Proteins co-purifying with GFP-tagged Fbxo42 (CG6758) from Drosophila melanogaster ovaries

Fbxo42, encoded by CG6758, is an F-box protein that gives the SCF ubiquitin ligase (Skp1, Cul1, Roc and an F-box protein) its choice of substrates. GFP-Fbxo42 was expressed in the germline of Drosophila melanogaster, and pulled down from dissected ovaries with an anti-GFP nanobody, with ovaries expressing GFP alone as the background control. The study links SCF-Fbxo42 to synaptonemal complex assembly in female meiosis through its effect on protein phosphatase 2A bound to its B56 regulatory subunit.

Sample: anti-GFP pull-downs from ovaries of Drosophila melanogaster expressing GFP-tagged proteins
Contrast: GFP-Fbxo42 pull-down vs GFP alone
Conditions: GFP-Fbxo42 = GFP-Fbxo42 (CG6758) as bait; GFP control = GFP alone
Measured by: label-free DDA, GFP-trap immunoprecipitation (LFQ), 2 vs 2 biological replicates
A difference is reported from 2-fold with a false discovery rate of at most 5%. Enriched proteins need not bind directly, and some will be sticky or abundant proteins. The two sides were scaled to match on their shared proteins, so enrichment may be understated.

Of 949 proteins tested, 10 were enriched.

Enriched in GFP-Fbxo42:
GH02866p (Fbxo42): 46000-fold, 2/2 agree, q=2e-06; Cullin homolog 1 (Cul1): 17000-fold, 2/2 agree, q=3e-06; GEO01111p1 (SkpA): 560-fold, 2/2 agree, q=5e-05; Serine/threonine-protein phosphatase PP2A 65 kDa regulatory subunit (Pp2A-29B): 12-fold, 2/2 agree, q=0.03; Serine/threonine-protein phosphatase PP2A (mts): 9.2-fold, 2/2 agree, q=0.03; 14-3-3 protein zeta (14-3-3zeta): 7.4-fold, 2/2 agree, q=0.006; 14-3-3 protein epsilon (14-3-3epsilon): 6.7-fold, 2/2 agree, q=0.02.

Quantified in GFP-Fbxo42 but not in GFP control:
LD23434p (Ccdc6): 2/2 replicates; COP9 signalosome complex subunit 4 (CSN4): 2/2 replicates; COP9 signalosome complex subunit 7 (CSN7): 2/2 replicates.

Besides the bait, the SCF core subunits Cul1 and SkpA co-purify, as do the PP2A structural A subunit (Pp2A-29B), the catalytic subunit (mts) and two 14-3-3 isoforms. COP9 signalosome subunits CSN4 and CSN7 are seen only with the bait, consistent with the signalosome's known binding to cullin-RING ligases.